== Homo sapiens TMEM259 – Membralin ==

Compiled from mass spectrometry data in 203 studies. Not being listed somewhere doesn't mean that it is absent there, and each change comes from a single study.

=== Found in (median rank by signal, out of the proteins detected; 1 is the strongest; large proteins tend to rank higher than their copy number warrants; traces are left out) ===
Flp-In T-REx 293 cells  no. 1600 of 8300 (1 study)
soleus muscle  no. 1400 of 5800 (1 study)
OV231 cells  no. 2500 of 7200 (1 study)
jejunal enteroids  no. 2500 of 6700 (1 study)
proximal tubular epithelial cells  no. 2400 of 6400 (1 study)
brain organoids (Homo sapiens with Oropouche virus)  no. 2500 of 5200 (1 study)
T-REx-293 cells  no. 2900 of 7100 (2 studies, 2300 to 3400)
intestinal epithelial cell monolayers  no. 2600 of 5500 (1 study)
jejunal enterocytes  no. 2900 of 6200 (1 study)
PEO1 cells  no. 3000 of 6300 (1 study)
OVCAR-3 cells  no. 3300 of 7300 (1 study)
hepatic stellate cells  no. 3100 of 6400 (1 study)
MM.1S cells  no. 3200 of 6800 (3 studies, 3000 to 4900)
N/TERT-1 keratinocytes  no. 3400 of 6900 (1 study)
Huh7 cells (Homo sapiens with Severe acute respiratory syndrome coronavirus 2)  no. 3600 of 7600 (1 study)
A673 cells  no. 3400 of 6300 (1 study)
HEK293A cells  no. 2800 of 4400 (1 study)
jejunal mucosa  no. 3400 of 6400 (1 study)
HEK293 cells  no. 3700 of 7300 (16 studies, middle half 3200 to 4500)
IMR-90 cells  no. 3700 of 7500 (1 study)
MV4-11 cells  no. 3700 of 7400 (3 studies, 2800 to 6000)
macrophages  no. 2700 of 3900 (1 study)
AMO-1 cells  no. 3200 of 5300 (1 study)
bile duct  no. 3000 of 4600 (1 study)
SK-N-BE(2) cells  no. 3900 of 7600 (1 study)
colorectal cancer organoids  no. 3600 of 6200 (1 study)
Calu-3 cells  no. 3900 of 7400 (2 studies, 3300 to 4600)
HT-1080 cells  no. 4100 of 8200 (1 study)
adrenal gland  no. 3800 of 6900 (2 studies, 3200 to 4400)
293T cells  no. 4000 of 7600 (1 study)
HAP1 cells  no. 3900 of 7100 (5 studies, 2700 to 5600)
K562 cells  no. 4000 of 7500 (6 studies, 2500 to 4700)
valve interstitial cells  no. 4100 of 7600 (1 study)
293T cells (Homo sapiens with Severe acute respiratory syndrome coronavirus 2)  no. 4100 of 7600 (1 study)
enteroids  no. 3700 of 6300 (1 study)
CD4+ T cells  no. 4100 of 7700 (2 studies, 2900 to 5400)
liver  no. 3200 of 4600 (1 study)
Calu-3 cells (Homo sapiens with Severe acute respiratory syndrome coronavirus 2)  no. 4100 of 7500 (2 studies, 3800 to 4400)
Ramos cells  no. 3900 of 6800 (1 study)
Mast97 cells  no. 4400 of 8700 (1 study)
HL-60 cells  no. 3500 of 5500 (2 studies, 3300 to 3700)
DKFZ-BT40 cells  no. 3600 of 5600 (1 study)
cultured cancer cells  no. 4400 of 8300 (1 study)
iPSC-derived cardiomyocytes  no. 4400 of 8500 (2 studies, 3900 to 5000)
embryonic stem cells  no. 4100 of 7200 (3 studies, 3900 to 5900)
hepatocytes  no. 3500 of 5100 (1 study)
DU145 cells  no. 3800 of 6000 (1 study)
iPSC-derived neuronal cells  no. 4300 of 7600 (1 study)
HEK293T cells  no. 4200 of 7200 (14 studies, middle half 3700 to 5000)
granulosa cells  no. 3700 of 5700 (1 study)
HMC3 cells  no. 4400 of 8100 (2 studies, 3800 to 5000)
22Rv1 cells  no. 4200 of 7300 (1 study)
blood outgrowth endothelial cells  no. 4500 of 8300 (1 study)
Hs 578T cells  no. 3800 of 5800 (1 study)
liver sinusoidal endothelial cells  no. 4100 of 6800 (1 study)
iPSC-derived endothelial cells  no. 4100 of 6700 (1 study)
Caco-2 cells  no. 4300 of 7400 (1 study)
dermal microvascular endothelial cells  no. 4000 of 6500 (1 study)
intestinal organoid monolayers (Homo sapiens with microbial community)  no. 4000 of 6300 (1 study)
dermal fibroblasts  no. 4100 of 6400 (3 studies, 2000 to 5600)
skin organoid epidermis  no. 4300 of 7100 (1 study)
NCI-H660 cells  no. 5000 of 9500 (1 study)
HEK293 Flp-In cells  no. 4700 of 8400 (1 study)
NALM-6 cells  no. 4700 of 8100 (1 study)
fibroblasts  no. 4500 of 7500 (2 studies, 4000 to 5000)
iPSC-derived neurons  no. 4700 of 8100 (3 studies, 3000 to 5100)
glioma stem cells  no. 4800 of 8500 (2 studies)
H460 cells  no. 4200 of 6500 (1 study)
Huh7 cells  no. 4600 of 7600 (5 studies, 3600 to 6200)
PSN1 cells  no. 5000 of 8900 (1 study)
induced pluripotent stem cells  no. 4700 of 7900 (4 studies, 4000 to 5700)
NCI-H292 cells  no. 4100 of 6000 (1 study)
Caco-2 cells (Homo sapiens with Severe acute respiratory syndrome coronavirus 2)  no. 4500 of 7400 (1 study)
liver endothelial cells  no. 4900 of 8400 (1 study)
cultured breast cell line  no. 4500 of 6900 (1 study)
A549 cells  no. 4900 of 8100 (5 studies, 4000 to 5300)
HaCaT cells  no. 5200 of 9000 (2 studies, 5000 to 5300)
MEG-01 cells  no. 4700 of 7300 (2 studies, 4500 to 4900)
MCF7 and T47D cells  no. 4700 of 7400 (1 study)
Huh7 cells (Homo sapiens with SARS coronavirus)  no. 4400 of 6500 (1 study)
H441 cells  no. 4800 of 7700 (2 studies, 4600 to 5000)
HCT116 cells  no. 5000 of 8300 (7 studies, 3500 to 7200)
cholangiocytes  no. 4800 of 7500 (1 study)
OV81.2 cells  no. 4700 of 7200 (1 study)
BE(2)-C cells  no. 4800 of 7400 (1 study)
PANC-1 cells  no. 5100 of 8500 (2 studies, 4800 to 5400)
OCI-Ly1 cells  no. 4900 of 7900 (1 study)
HMy2.C1R cells  no. 4900 of 7700 (1 study)
embryoid bodies  no. 5400 of 9500 (1 study)
MIA PaCa-2 cells  no. 5200 of 8600 (1 study)
EBC-1 cells  no. 4700 of 7100 (1 study)
U-87 MG cells  no. 5000 of 7900 (2 studies, 4700 to 5200)
SaOS-2 cells  no. 4700 of 7000 (1 study)
MAST109 cells  no. 5300 of 8700 (1 study)
aortic endothelial cells  no. 5200 of 8600 (1 study)
AsPC-1 cells  no. 4600 of 6700 (1 study)
HUVEC  no. 5200 of 8500 (3 studies, 4000 to 5500)
synovial membrane  no. 4700 of 7000 (1 study)
MCF-7 cells  no. 5100 of 8000 (5 studies, 4300 to 5400)
SH-SY5Y cells  no. 5400 of 9000 (4 studies, 4400 to 6600)
lung endothelial cells  no. 5300 of 8500 (1 study)
KBM-7 cells  no. 5000 of 7500 (1 study)
colon organoids  no. 4900 of 7400 (1 study)
HepG2 cells  no. 5100 of 8000 (4 studies, 4500 to 5900)
GP2d cells  no. 4700 of 6700 (1 study)
SU.86.86 cells  no. 5100 of 7900 (1 study)
MDA-MB-468 cells  no. 6000 of 11000 (1 study)
kidney endothelial cells  no. 5300 of 8500 (1 study)
KCNR cells  no. 5400 of 8700 (1 study)
induced neurons  no. 5100 of 7600 (3 studies, 3700 to 6300)
iPSC-derived neural cells  no. 5300 of 8300 (1 study)
cardiac endothelial cells  no. 5300 of 8400 (1 study)
LS180 cells  no. 6100 of 11000 (1 study)
brain endothelial cells  no. 5400 of 8500 (1 study)
MDA-MB-231 cells  no. 5700 of 9300 (4 studies, 4200 to 6200)
SNU-C5 cells  no. 5300 of 8000 (1 study)
MCF10A cells  no. 5300 of 7800 (2 studies, 4100 to 6500)
SNU-C5 cells (Homo sapiens with Escherichia coli)  no. 5700 of 9100 (1 study)
endothelial colony forming cells  no. 5500 of 8300 (1 study)
SW480 cells  no. 5600 of 8500 (1 study)
D283 Med cells  no. 6000 of 9600 (1 study)
DLD-1 cells  no. 5800 of 8900 (3 studies, 4600 to 6200)
PC-3 cells  no. 6000 of 9000 (1 study)
iPSC-derived macrophages  no. 6100 of 9100 (1 study)
prostate cancer cells  no. 6200 of 9600 (1 study)
kidney tubular epithelial cells  no. 6100 of 9200 (1 study)
HT-29 cells  no. 6200 of 9400 (2 studies, 6200 to 6300)
foreskin fibroblasts  no. 6100 of 8800 (1 study)
Merkel cell carcinoma xenograft tumor (Homo sapiens with Mus musculus)  no. 7200 of 11000 (1 study)

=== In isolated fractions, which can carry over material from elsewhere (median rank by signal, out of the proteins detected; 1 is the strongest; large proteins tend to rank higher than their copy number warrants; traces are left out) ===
HEK293T cells, REEP5-positive ER membrane vesicles  no. 430 of 3700 (1 study)
HEK293T cells, SEC61b-positive ER membrane vesicles  no. 400 of 1700 (1 study)
HEK293 cells, mitochondria  no. 1800 of 7000 (2 studies)
glioblastoma cells, mitochondria-associated membranes  no. 1900 of 7500 (1 study)

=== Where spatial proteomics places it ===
endoplasmic reticulum  Flp-In 293 cells, MRC-5 cells, HEK293 cells

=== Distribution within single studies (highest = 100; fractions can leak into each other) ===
fractions of HEK293T cells: REEP5-positive ER membrane vesicles 100, microsomes 10, whole 5
fractions of HEK293T cells: SEC61b-positive ER membrane vesicles 100, microsomes 14, whole 7
fractions of MDA-MB-231 cells: motile vesicles 100, large extracellular vesicles 57, blebbisomes 30, small extracellular vesicles 9

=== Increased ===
EBV infection (2 days) vs uninfected [primary B cells isolated from human peripheral blood and cultured]: 1.6× (n=3)
EBV infection (4 days) vs uninfected [primary B cells isolated from human peripheral blood and cultured]: 1.6× (n=3)
HA-tagged Orf9b expression vs mock, in TOM70 knockdown cells [human HEK293 cells grown on galactose medium]: quantified only in KD Orf9b (n=4)
day 1 vs day 0 of neuronal differentiation [H9 human embryonic stem cells differentiating into induced neurons by NGN2 induction]: 1.6× (n=2)
day 2 vs day 0 of neuronal differentiation [H9 human embryonic stem cells differentiating into induced neurons by NGN2 induction]: 1.6× (n=2)
day 10 vs day 0 of neuronal differentiation [H9 human embryonic stem cells differentiating into induced neurons by NGN2 induction]: 1.4× (n=2)
day 12 vs day 0 of neuronal differentiation [H9 human embryonic stem cells differentiating into induced neurons by NGN2 induction]: 1.3× (n=2)
day 4 of differentiation vs day 0 iPSCs [human Ff-I01 iPSCs differentiated into hepatocyte-like cells in 2D culture]: 2× (n=2)
day 7 of differentiation vs day 0 iPSCs [human Ff-I01 iPSCs differentiated into hepatocyte-like cells in 2D culture]: 2.3× (n=3)
day 9 of differentiation vs day 0 iPSCs [human Ff-I01 iPSCs differentiated into hepatocyte-like cells in 2D culture]: 2.4× (n=3)
day 11 of differentiation vs day 0 iPSCs [human Ff-I01 iPSCs differentiated into hepatocyte-like cells in 2D culture]: 3.3× (n=3); this study has 3 more such comparisons
differentiation day 3 (72 h) vs proliferating myoblasts (day -1) [immortalized human KM155C25 skeletal muscle satellite cells]: 1.3× (n=3)
differentiation day 4 (96 h) vs proliferating myoblasts (day -1) [immortalized human KM155C25 skeletal muscle satellite cells]: 1.4× (n=3)
day 15 of differentiation vs day 0, wild type [human LUHMES cells differentiated towards neurons in culture]: 1.9× (n=3)
differentiated vs undifferentiated, wild type [human SH-SY5Y neuroblastoma cells]: 1.5× (n=3)
PMA-differentiated M0 macrophages vs undifferentiated THP-1 monocytes [PMA-differentiated human THP-1 macrophages vs human THP-1 cells]: 1.8× (n=3)

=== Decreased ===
prototypic OROV BeAn infection vs mock [brain organoids derived from human induced pluripotent stem cells]: 2× (n=3)
novel reassortant OROV infection vs mock [brain organoids derived from human induced pluripotent stem cells]: 2.2× (n=3)
SARS-CoV-2 infection (24 h) vs mock [human Calu-3 cells]: 1.4× (n=3)
day 25 vs day 0 of differentiation [human cerebral organoids derived from stem cells]: 1.4× (n=4)
day 70 vs day 0 of differentiation [human cerebral organoids derived from stem cells]: 1.4× (n=4)
day 120 vs day 0 of differentiation [human cerebral organoids derived from stem cells]: 1.6× (n=4)
embryoid body differentiation vs undifferentiated stem cells [embryoid bodies differentiated from human HS980 embryonic stem cells vs human HS980 embryonic stem cells]: 1.4× (n=3)
heat shock vs control [crude chromatin fraction of human HEK293 cells]: 1.6× (n=3)
HNF4A DNA-binding domain deletion vs wild type, at day 9 [hepatic progenitor cells (day 9 of differentiation) derived from human embryonic stem cells]: quantified only in Day 9 WT (n=4)
Zika virus infection vs mock, in empty-vector control cells [human Huh7.5 hepatoma cells transduced with lentivirus]: quantified only in control mock (n=4)
dengue virus 2 infection vs mock, in empty-vector control cells [human Huh7.5 hepatoma cells transduced with lentivirus]: quantified only in control mock (n=5)
iPSC 201B7 vs parental dermal fibroblasts [human induced pluripotent stem cells 201B7 vs human dermal fibroblasts HDF1388 in culture]: 1.8× (n=3)
LNCaP prostate cancer cells vs benign RWPE-1 cells, both in MEM [human LNCaP prostate cancer cells vs human RWPE-1 benign prostate epithelial cells]: 1.5× (n=3)
long-term estrogen-deprived (LTED) vs parental, both serum-starved and unstimulated [human MCF7 breast cancer cells]: 1.7× (n=3)
long-term estrogen deprivation vs parental regular medium [human MCF7 breast cancer cells]: 1.5× (n=3)
WEHI-092 (10 µM, 24 h) vs DMSO [human MiaPaCa-2 pancreatic cancer cells]: 1.5× (n=5)
100 nM crenolanib vs DMSO control [human MOLM-14 acute myeloid leukemia cells]: 1.6× (n=3)
KSFM vs MEM culture medium in RWPE-1 cells [human RWPE-1 benign prostate epithelial cells]: 1.7× (n=3)
10 µM TBBPA vs DMSO (8 days) [in vitro differentiated human SGBS adipocytes]: 2.1× (n=4)
reconditioning with whole blood vs decellularized [tissue-engineered human veins]: 2× (n=15)

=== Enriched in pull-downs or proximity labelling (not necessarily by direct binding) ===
FLAG-SPSB1 pull-down vs empty vector pull-down [anti-FLAG pull-downs from human 293FT cells]: quantified only in SPSB1 bait (n=4)
HA-calnexin pull-down vs HA tag alone, mock-infected [anti-HA pull-downs from human A549 cells constitutively expressing HA-tagged proteins]: quantified only in CNX mock (n=4)
N-terminally FLAG-HA-tagged FAM98B pull-down vs parental cells without construct [anti-FLAG pull-downs from human HEK Flp-In T-REx 293 cells]: 2.1× (n=3)
wild-type envelope pull-down vs control pull-down [anti-FLAG pull-downs from human HaCaT keratinocytes expressing FLAG-tagged dengue virus envelope protein]: quantified only in HaCaT WT E (n=3)
E273T envelope pull-down vs control pull-down [anti-FLAG pull-downs from human HaCaT keratinocytes expressing FLAG-tagged dengue virus envelope protein]: quantified only in HaCaT E273T (n=3)
FLAG-SFXN4 pull-down vs control pull-down [anti-FLAG pull-downs from human HEK293 cells]: 2.5× (n=3)
ALFA-calnexin pull-down vs empty vector pull-down [anti-ALFA pull-downs from human HEK293T CNX knockout cells]: quantified only in ALFA-CNX (n=3)
GPER1-APEX2 proximity labelling vs APEX2-NES control [streptavidin pull-downs of biotinylated proteins from human HEK293T cells transiently expressing APEX2 fusion proteins]: quantified only in GPER1-APEX2 (n=3)
EMC1-myc (Bpa variants) pull-down vs empty vector control [anti-myc pull-downs from human HEK293T cells]: quantified only in EMC1-myc Bpa (n=4)
ER-tag anti-HA IP vs control-tag IP [human HEK293T cells expressing EMC3-mScarlet epitope-tag constructs]: quantified only in ER IP (n=3)
PRICKLE2 miniTurboID vs miniTurboID alone [streptavidin pull-downs of biotinylated proteins from human HEK293 T-REx cells expressing miniTurboID-V5]: 5.8× (n=5)
PRICKLE3 miniTurboID vs miniTurboID alone [streptavidin pull-downs of biotinylated proteins from human HEK293 T-REx cells expressing miniTurboID-V5]: 7.2× (n=5)
E273T envelope pull-down vs control pull-down [anti-FLAG pull-downs from human Huh7 cells expressing FLAG-tagged dengue virus envelope protein]: quantified only in Huh7 E273T (n=3)
GFP-TSPN6 pull-down vs GFP alone [anti-GFP pull-downs from human MCF-7 cells overexpressing GFP-tagged proteins vs anti-GFP pull-downs from human MCF-7 cells overexpressing GFP]: quantified only in GFP-TSPN6 (n=4)
673A-Ald probe pull-down vs DMSO no-probe control [streptavidin pull-downs from human cells with doxycycline-induced NRAS Q61R expression after 14 days of senescence induction]: quantified only in 673A-Ald probe (n=4)
probe 2 vs Navtemadlin alone without probe [streptavidin-enriched proteins from human SJSA-1 cells photo-crosslinked with clickable probes]: quantified only in Probe 2 (n=4)
OB-b3 probe (1 µM) vs null probe (20 µM) [biotin-azide Neutravidin pull-downs of photo-crosslinked probe-labelled proteins from human SJSA-1 cells]: quantified only in OB-b3 probe (n=4)
OP-1 probe (10 µM) vs null probe (20 µM) [biotin-azide Neutravidin pull-downs of photo-crosslinked probe-labelled proteins from human SJSA-1 cells]: quantified only in OP-1 probe (n=4)
PP-2 probe (5 µM) vs null probe (20 µM) [biotin-azide Neutravidin pull-downs of photo-crosslinked probe-labelled proteins from human SJSA-1 cells]: quantified only in PP-2 probe (n=4)
OB-b3 probe vs parent compound OB-b alone [streptavidin-type (NeutrAvidin) enrichment of probe-labelled proteins from human SJSA-1 cells]: quantified only in probe (n=4)
probe PP-2 vs parent compound without probe [biotin-neutravidin enrichments of photo-crosslinked, clicked proteins from human SJSA-1 osteosarcoma cells]: quantified only in probe (n=4)
NS2A BioID vs negative control [BioID proximity-labelled proteins from human T-REx HEK293 cells]: quantified only in NS2A (n=3)

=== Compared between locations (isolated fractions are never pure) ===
membrane/organelle fraction vs cytosol, resting cells [Homo sapiens CD4+ T cells]: 8× higher (n=3)
microsomes vs cell lysate [human HEK293T cells expressing cleavable epitope-tagged REEP5]: 2× higher (n=3)
microsomes vs cell lysate [human HEK293T cells expressing cleavable epitope-tagged SEC61b]: 1.7× higher (n=3)
MoVes vs small EVs [extracellular vesicles from human MDA-MB-231 breast cancer cells]: 11× higher (n=3)

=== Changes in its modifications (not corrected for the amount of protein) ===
T29 phosphorylation (Q4ZIN3): 30 min anti-IgM stimulation vs unstimulated, both with DMSO solvent [human BL-2 Burkitt lymphoma cells]: 1.5× higher (n=2)